CG2918, EG:25E8.1 protein, Drosophila melanogaster [O46067]

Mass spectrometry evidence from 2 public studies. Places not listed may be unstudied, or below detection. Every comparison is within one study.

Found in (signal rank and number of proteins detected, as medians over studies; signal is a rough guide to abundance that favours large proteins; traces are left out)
whole body | no. 140 of 3100 (1 study)
male accessory gland | no. 190 of 1500 (1 study)
female reproductive tract | no. 720 of 1700 (1 study)